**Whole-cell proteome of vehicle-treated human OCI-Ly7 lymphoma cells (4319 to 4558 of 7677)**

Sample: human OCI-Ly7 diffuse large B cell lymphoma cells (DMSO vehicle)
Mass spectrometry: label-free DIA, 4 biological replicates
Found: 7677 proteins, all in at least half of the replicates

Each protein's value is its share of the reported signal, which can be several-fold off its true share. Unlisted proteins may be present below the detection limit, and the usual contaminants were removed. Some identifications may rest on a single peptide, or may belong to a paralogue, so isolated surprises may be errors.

| gene | protein name | share (ppm) | found in |
| --- | --- | --- | --- |
| PARP4 | Protein mono-ADP-ribosyltransferase PARP4 | 11 | 4/4 |
| ETNK1 | Ethanolamine kinase 1 | 11 | 4/4 |
| MFSD11 | UNC93-like protein MFSD11 | 11 | 4/4 |
| MLST8 | Target of rapamycin complex subunit LST8 | 11 | 4/4 |
| GNA13 | Guanine nucleotide-binding protein subunit alpha-13 | 11 | 4/4 |
| HNRNPLL | Heterogeneous nuclear ribonucleoprotein L-like | 11 | 4/4 |
| RAMAC/RAMACL | RNA guanine-N7 methyltransferase activating subunit | 11 | 4/4 |
| CEP78 | Centrosomal protein of 78 kDa | 11 | 4/4 |
| WDR55 | WD repeat-containing protein 55 | 11 | 4/4 |
| MTCL2 | Microtubule cross-linking factor 2 | 11 | 4/4 |
| SRSF11 | Serine/arginine-rich splicing factor 11 | 11 | 4/4 |
| NT5C | 5'(3')-deoxyribonucleotidase, cytosolic type | 11 | 4/4 |
| BPGM | Bisphosphoglycerate mutase | 11 | 4/4 |
| LRRC8A | Volume-regulated anion channel subunit LRRC8A | 11 | 4/4 |
| CUSTOS | Protein CUSTOS | 11 | 4/4 |
| HPSE | Heparanase | 11 | 4/4 |
| ENTPD4 | Ectonucleoside triphosphate diphosphohydrolase 4 | 11 | 4/4 |
| SRD5A3 | Polyprenal reductase | 11 | 4/4 |
| GNPAT | Dihydroxyacetone phosphate acyltransferase | 11 | 4/4 |
| MRPL10 | Large ribosomal subunit protein uL10m | 11 | 4/4 |
| GPATCH1 | G patch domain-containing protein 1 | 11 | 4/4 |
| SMC6 | Structural maintenance of chromosomes protein 6 | 11 | 4/4 |
| CEP135 | Centrosomal protein of 135 kDa | 11 | 4/4 |
| PDCL | Phosducin-like protein | 11 | 4/4 |
| FLI1 | Friend leukemia integration 1 transcription factor | 11 | 4/4 |
| TRIM21 | E3 ubiquitin-protein ligase TRIM21 | 11 | 4/4 |
| USE1 | Vesicle transport protein USE1 | 11 | 4/4 |
| NFXL1 | NF-X1-type zinc finger protein NFXL1 | 11 | 4/4 |
| ATP6V1F | V-type proton ATPase subunit F | 11 | 4/4 |
| ECHDC1 | Ethylmalonyl-CoA decarboxylase | 11 | 4/4 |
| SESN1 | Sestrin-1 | 11 | 4/4 |
| NPTN | Neuroplastin | 11 | 4/4 |
| GOSR2 | Golgi SNAP receptor complex member 2 | 11 | 4/4 |
| STK25/STK26 | Serine/threonine-protein kinase 25 | 11 | 4/4 |
| CDKN2C | Cyclin-dependent kinase 4 inhibitor C | 11 | 4/4 |
| PRMT7 | Protein arginine N-methyltransferase 7 | 11 | 4/4 |
| GNB2 | Guanine nucleotide-binding protein G(I)/G(S)/G(T) subunit beta-2 | 11 | 4/4 |
| SRFBP1 | Serum response factor-binding protein 1 | 11 | 4/4 |
| NOL8 | Nucleolar protein 8 | 11 | 4/4 |
| LPP | Lipoma-preferred partner | 11 | 4/4 |
| BABAM2 | BRISC and BRCA1-A complex member 2 | 11 | 4/4 |
| PI4KA | Phosphatidylinositol 4-kinase alpha | 11 | 4/4 |
| LGMN | Legumain | 11 | 4/4 |
| GGPS1 | Geranylgeranyl pyrophosphate synthase | 11 | 4/4 |
| LUC7L3 | Luc7-like protein 3 | 11 | 4/4 |
| ESYT2 | Extended synaptotagmin-2 | 11 | 4/4 |
| CD19 | B-lymphocyte antigen CD19 | 11 | 4/4 |
| WDFY1 | WD repeat and FYVE domain-containing protein 1 | 11 | 4/4 |
| RTN2 | Reticulon-2 | 11 | 4/4 |
| ZFAND6 | AN1-type zinc finger protein 6 | 11 | 4/4 |
| VPS36 | Vacuolar protein-sorting-associated protein 36 | 11 | 4/4 |
| TONSL | Tonsoku-like protein | 11 | 4/4 |
| CD70 | CD70 antigen | 11 | 4/4 |
| VPS72 | Vacuolar protein sorting-associated protein 72 homolog | 11 | 4/4 |
| TAF4B | Transcription initiation factor TFIID subunit 4B | 11 | 4/4 |
| ANKLE2 | Ankyrin repeat and LEM domain-containing protein 2 | 11 | 4/4 |
| ABRAXAS1 | BRCA1-A complex subunit Abraxas 1 | 11 | 4/4 |
| CD86 | T-lymphocyte activation antigen CD86 | 11 | 4/4 |
| XPC | DNA repair protein complementing XP-C cells | 11 | 4/4 |
| RMI1 | RecQ-mediated genome instability protein 1 | 11 | 4/4 |
| TRIP11 | Thyroid receptor-interacting protein 11 | 11 | 4/4 |
| RAB27A | Ras-related protein Rab-27A | 11 | 4/4 |
| CCDC59 | Thyroid transcription factor 1-associated protein 26 | 11 | 4/4 |
| METTL2B | tRNA N(3)-cytidine methyltransferase METTL2B | 11 | 4/4 |
| WASHC3 | WASH complex subunit 3 | 11 | 4/4 |
| UCKL1 | Uridine-cytidine kinase-like 1 | 11 | 4/4 |
| HSD17B11 | Estradiol 17-beta-dehydrogenase 11 | 11 | 4/4 |
| FDX2 | Ferredoxin-2, mitochondrial | 11 | 4/4 |
| CYB561D2 | Transmembrane reductase CYB561D2 | 11 | 4/4 |
| STX16 | Syntaxin-16 | 11 | 4/4 |
| RANBP9 | Ran-binding protein 9 | 11 | 4/4 |
| SLC52A2 | Solute carrier family 52, riboflavin transporter, member 2 | 11 | 4/4 |
| GTPBP6 | Putative GTP-binding protein 6 | 11 | 4/4 |
| GTF2H1 | General transcription factor IIH subunit 1 | 11 | 4/4 |
| PPP2R5A | Serine/threonine-protein phosphatase 2A 56 kDa regulatory subunit alpha isoform | 11 | 4/4 |
| RPRD1A | Regulation of nuclear pre-mRNA domain-containing protein 1A | 11 | 4/4 |
| FIRRM | FIGNL1-interacting regulator of recombination and mitosis | 11 | 4/4 |
| CDKN2A | Tumor suppressor ARF | 11 | 4/4 |
| UBAC1 | Ubiquitin-associated domain-containing protein 1 | 11 | 4/4 |
| SMARCAL1 | SWI/SNF-related matrix-associated actin-dependent regulator of chromatin subfamily A-like protein 1 | 11 | 4/4 |
| MAST3 | Microtubule-associated serine/threonine-protein kinase 3 | 11 | 4/4 |
| DPP9 | Dipeptidyl peptidase 9 | 11 | 4/4 |
| ABHD12 | Lysophosphatidylserine lipase ABHD12 | 11 | 4/4 |
| PPP4C | Serine/threonine-protein phosphatase 4 catalytic subunit | 11 | 4/4 |
| RBM45 | RNA-binding protein 45 | 11 | 4/4 |
| UBE2D2 | Ubiquitin-conjugating enzyme E2 D2 | 11 | 3/4 |
| ASAH1 | Acid ceramidase | 11 | 4/4 |
| LIPT2 | Octanoyl-[acyl-carrier-protein]:protein N-octanoyltransferase LIPT2, mitochondrial | 11 | 4/4 |
| KIF3B/KIF3C | Kinesin-like protein KIF3B | 11 | 4/4 |
| GTF2H3 | General transcription factor IIH subunit 3 | 11 | 4/4 |
| SETDB2 | Histone-lysine N-methyltransferase SETDB2 | 11 | 4/4 |
| GHDC | GH3 domain-containing protein | 10 | 4/4 |
| CYFIP1 | Cytoplasmic FMR1-interacting protein 1 | 10 | 4/4 |
| RFWD3 | E3 ubiquitin-protein ligase RFWD3 | 10 | 4/4 |
| CARD16 | Caspase recruitment domain-containing protein 16 | 10 | 3/4 |
| KYAT3 | Kynurenine--oxoglutarate transaminase 3 | 10 | 4/4 |
| SPPL2A | Signal peptide peptidase-like 2A | 10 | 4/4 |
| ORC4 | Origin recognition complex subunit 4 | 10 | 4/4 |
| MTM1 | Myotubularin | 10 | 4/4 |
| LANCL2 | LanC-like protein 2 | 10 | 4/4 |
| SLC38A10 | Solute carrier family 38 member 10 | 10 | 4/4 |
| NCOA7 | Nuclear receptor coactivator 7 | 10 | 4/4 |
| RAB4B | Ras-related protein Rab-4B | 10 | 4/4 |
| SRGAP2 | SLIT-ROBO Rho GTPase-activating protein 2 | 10 | 4/4 |
| TCF25 | Ribosome quality control complex subunit TCF25 | 10 | 4/4 |
| DHRS7B | Dehydrogenase/reductase SDR family member 7B | 10 | 4/4 |
| DOHH | Deoxyhypusine hydroxylase | 10 | 4/4 |
| TSTD1 | Thiosulfate:glutathione sulfurtransferase | 10 | 4/4 |
| ASCC2 | Activating signal cointegrator 1 complex subunit 2 | 10 | 4/4 |
| OSBPL8 | Oxysterol-binding protein-related protein 8 | 10 | 4/4 |
| SLC38A2 | Sodium-coupled neutral amino acid symporter 2 | 10 | 4/4 |
| STX3 | Syntaxin-3 | 10 | 4/4 |
| SP110 | Sp110 nuclear body protein | 10 | 4/4 |
| NBR1 | Next to BRCA1 gene 1 protein | 10 | 4/4 |
| CENPU | Centromere protein U | 10 | 4/4 |
| TMEM126B | Complex I assembly factor TMEM126B, mitochondrial | 10 | 4/4 |
| TBC1D24 | TBC1 domain family member 24 | 10 | 4/4 |
| SLMAP | Sarcolemmal membrane-associated protein | 10 | 4/4 |
| PCED1B | PC-esterase domain-containing protein 1B | 10 | 4/4 |
| OPA3 | Optic atrophy 3 protein | 10 | 4/4 |
| SUDS3 | Sin3 histone deacetylase corepressor complex component SDS3 | 10 | 4/4 |
| GOLGA7 | Golgin subfamily A member 7 | 10 | 4/4 |
| RFT1 | Man(5)GlcNAc(2)-PP-dolichol translocation protein RFT1 | 10 | 4/4 |
| APOBEC3G | DNA dC->dU-editing enzyme APOBEC-3G | 10 | 4/4 |
| NDOR1 | NADPH-dependent diflavin oxidoreductase 1 | 10 | 4/4 |
| DDX31 | ATP-dependent DNA helicase DDX31 | 10 | 4/4 |
| ERI3 | ERI1 exoribonuclease 3 | 10 | 4/4 |
| ERMP1 | Endoplasmic reticulum metallopeptidase 1 | 10 | 4/4 |
| SFXN4 | Sideroflexin-4 | 10 | 4/4 |
| ARHGAP19 | Rho GTPase-activating protein 19 | 10 | 4/4 |
| KDM1B | Lysine-specific histone demethylase 2 | 10 | 4/4 |
| PHF19 | PHD finger protein 19 | 10 | 4/4 |
| DCUN1D5 | DCN1-like protein 5 | 10 | 4/4 |
| TFB1M | Dimethyladenosine transferase 1, mitochondrial | 10 | 4/4 |
| QSER1 | Glutamine and serine-rich protein 1 | 10 | 4/4 |
| RECQL4 | ATP-dependent DNA helicase Q4 | 10 | 4/4 |
| POFUT1 | GDP-fucose protein O-fucosyltransferase 1 | 10 | 4/4 |
| ZNF428 | Zinc finger protein 428 | 10 | 4/4 |
| NRM | Nurim | 10 | 4/4 |
| MCL1 | Induced myeloid leukemia cell differentiation protein Mcl-1 | 10 | 4/4 |
| ALKBH1 | Nucleic acid dioxygenase ALKBH1 | 10 | 4/4 |
| POP7 | Ribonuclease P protein subunit p20 | 10 | 4/4 |
| TENT4B/TENT4A | Terminal nucleotidyltransferase 4B | 10 | 4/4 |
| NQO1 | NAD(P)H dehydrogenase [quinone] 1 | 10 | 4/4 |
| ANKRD13A | Ankyrin repeat domain-containing protein 13A | 10 | 4/4 |
| SGO1 | Shugoshin 1 | 10 | 4/4 |
| IFT25 | Intraflagellar transport protein 25 homolog | 10 | 4/4 |
| CDCA7L | Cell division cycle-associated 7-like protein | 10 | 4/4 |
| RARS2 | Probable arginine--tRNA ligase, mitochondrial | 10 | 4/4 |
| SECISBP2 | Selenocysteine insertion sequence-binding protein 2 | 10 | 4/4 |
| CASP8 | Caspase-8 | 10 | 4/4 |
| ZMYM3 | Zinc finger MYM-type protein 3 | 10 | 4/4 |
| DAGLB | Diacylglycerol lipase-beta | 10 | 4/4 |
| TBP/TBPL2 | TATA-box-binding protein | 10 | 4/4 |
| ARHGAP4 | Rho GTPase-activating protein 4 | 10 | 4/4 |
| TRIM41 | E3 ubiquitin-protein ligase TRIM41 | 10 | 4/4 |
| ALG2 | Alpha-1,3/1,6-mannosyltransferase ALG2 | 10 | 4/4 |
| PNPLA6 | Patatin-like phospholipase domain-containing protein 6 | 10 | 4/4 |
| FCF1 | rRNA-processing protein FCF1 homolog | 10 | 4/4 |
| CACNB1 | Voltage-dependent L-type calcium channel subunit beta-1 | 10 | 2/4 |
| LRWD1 | Leucine-rich repeat and WD repeat-containing protein 1 | 10 | 4/4 |
| ZNF143/ZNF76 | Zinc finger protein 143 | 10 | 4/4 |
| UFSP2 | Ufm1-specific protease 2 | 10 | 4/4 |
| TSC2 | Tuberin | 10 | 4/4 |
| FIBP | Acidic fibroblast growth factor intracellular-binding protein | 10 | 4/4 |
| SELPLG | P-selectin glycoprotein ligand 1 | 10 | 4/4 |
| DAAM1 | Disheveled-associated activator of morphogenesis 1 | 10 | 4/4 |
| KIF14 | Kinesin-like protein KIF14 | 10 | 4/4 |
| RCN2 | Reticulocalbin-2 | 9.9 | 4/4 |
| RFX5 | DNA-binding protein RFX5 | 9.9 | 4/4 |
| TTC5 | Tetratricopeptide repeat protein 5 | 9.9 | 4/4 |
| COG7 | Conserved oligomeric Golgi complex subunit 7 | 9.9 | 4/4 |
| VPS35L | VPS35 endosomal protein-sorting factor-like | 9.9 | 4/4 |
| NUDT16 | U8 snoRNA-decapping enzyme | 9.9 | 4/4 |
| GDPGP1 | GDP-D-glucose phosphorylase 1 | 9.9 | 4/4 |
| SLC20A1 | Sodium-dependent phosphate transporter 1 | 9.9 | 4/4 |
| NSMCE2 | E3 SUMO-protein ligase NSE2 | 9.9 | 4/4 |
| RASA2 | Ras GTPase-activating protein 2 | 9.9 | 4/4 |
| SARDH | Sarcosine dehydrogenase, mitochondrial | 9.9 | 4/4 |
| SAPCD2 | Suppressor APC domain-containing protein 2 | 9.9 | 4/4 |
| WDR73 | Integrator complex assembly factor WDR73 | 9.9 | 4/4 |
| PSD4 | PH and SEC7 domain-containing protein 4 | 9.8 | 4/4 |
| CDC34 | Ubiquitin-conjugating enzyme E2 R1 | 9.8 | 4/4 |
| ZDHHC20 | Palmitoyltransferase ZDHHC20 | 9.8 | 4/4 |
| PCK2 | Phosphoenolpyruvate carboxykinase [GTP], mitochondrial | 9.8 | 4/4 |
| RIOK2 | Serine/threonine-protein kinase RIO2 | 9.8 | 4/4 |
| TMEM9B | Transmembrane protein 9B | 9.8 | 4/4 |
| FAHD1 | Oxaloacetate tautomerase FAHD1, mitochondrial | 9.8 | 4/4 |
| PHYHD1 | Phytanoyl-CoA dioxygenase domain-containing protein 1 | 9.8 | 4/4 |
| METTL15 | 12S rRNA N(4)-cytidine methyltransferase METTL15 | 9.8 | 4/4 |
| P4HA1 | Prolyl 4-hydroxylase subunit alpha-1 | 9.8 | 4/4 |
| CENPM | Centromere protein M | 9.8 | 4/4 |
| NUFIP1 | FMR1-interacting protein NUFIP1 | 9.7 | 4/4 |
| ZNF267/ZNF35 | Zinc finger protein 267 | 9.7 | 4/4 |
| IKBKB | Inhibitor of nuclear factor kappa-B kinase subunit beta | 9.7 | 4/4 |
| HERC4 | Probable E3 ubiquitin-protein ligase HERC4 | 9.7 | 4/4 |
| RNPEP | Aminopeptidase B | 9.7 | 4/4 |
| H1-2 | Histone H1.2 | 9.7 | 4/4 |
| TBC1D1 | TBC1 domain family member 1 | 9.7 | 4/4 |
| KIFAP3 | Kinesin-associated protein 3 | 9.7 | 4/4 |
| NECTIN1 | Nectin-1 | 9.7 | 4/4 |
| GSDMD | Gasdermin-D | 9.7 | 4/4 |
| RAD51 | DNA repair protein RAD51 homolog 1 | 9.7 | 4/4 |
| KCTD9 | BTB/POZ domain-containing protein KCTD9 | 9.7 | 4/4 |
| OFD1 | Centriole and centriolar satellite protein OFD1 | 9.7 | 4/4 |
| SPECC1L | Cytospin-A | 9.7 | 4/4 |
| KCT2 | Keratinocyte-associated transmembrane protein 2 | 9.7 | 4/4 |
| FNDC3A | Fibronectin type-III domain-containing protein 3A | 9.7 | 4/4 |
| GAK | Cyclin-G-associated kinase | 9.6 | 4/4 |
| HOXB4/HOXC4 | Homeobox protein Hox-B4 | 9.6 | 4/4 |
| UBAC2 | Ubiquitin-associated domain-containing protein 2 | 9.6 | 4/4 |
| RWDD4 | RWD domain-containing protein 4 | 9.6 | 4/4 |
| TRIP4 | Activating signal cointegrator 1 | 9.6 | 4/4 |
| ZNF512 | Zinc finger protein 512 | 9.6 | 4/4 |
| SMG9 | Nonsense-mediated mRNA decay factor SMG9 | 9.6 | 4/4 |
| RNF31 | E3 ubiquitin-protein ligase RNF31 | 9.6 | 4/4 |
| CDKAL1 | Threonylcarbamoyladenosine tRNA methylthiotransferase | 9.6 | 4/4 |
| TRIM24 | Transcription intermediary factor 1-alpha | 9.6 | 4/4 |
| STOM | Stomatin | 9.6 | 4/4 |
| MPDU1 | Mannose-P-dolichol utilization defect 1 protein | 9.6 | 4/4 |
| VPS26B | Vacuolar protein sorting-associated protein 26B | 9.6 | 4/4 |
| PCBD2 | Pterin-4-alpha-carbinolamine dehydratase 2 | 9.6 | 4/4 |
| RIOX2 | Ribosomal oxygenase 2 | 9.6 | 4/4 |
| CREBBP | CREB-binding protein | 9.6 | 4/4 |
| OTUD5 | OTU domain-containing protein 5 | 9.6 | 4/4 |
| ABL1/ABL2 | Tyrosine-protein kinase ABL1 | 9.6 | 4/4 |
| GLTP | Glycolipid transfer protein | 9.6 | 4/4 |
| ANAPC2 | Anaphase-promoting complex subunit 2 | 9.6 | 4/4 |
| COG3 | Conserved oligomeric Golgi complex subunit 3 | 9.6 | 4/4 |
| CLK2 | Dual specificity protein kinase CLK2 | 9.6 | 4/4 |
| CENPL | Centromere protein L | 9.5 | 4/4 |
| MYO1D | Unconventional myosin-Id | 9.5 | 4/4 |
| TSR2 | Pre-rRNA-processing protein TSR2 homolog | 9.5 | 4/4 |
| DHRS7 | Dehydrogenase/reductase SDR family member 7 | 9.5 | 4/4 |
| ZNF581 | Zinc finger protein 581 | 9.5 | 4/4 |
| EPG5 | Ectopic P granules protein 5 homolog | 9.5 | 4/4 |
| CCDC93 | Coiled-coil domain-containing protein 93 | 9.5 | 4/4 |
| MCUR1 | Mitochondrial calcium uniporter regulator 1 | 9.5 | 4/4 |
| NLRP11 | NACHT, LRR and PYD domains-containing protein 11 | 9.5 | 4/4 |
| WASH6P/WASH3P/WASH2P | WAS protein family homolog 6 | 9.5 | 4/4 |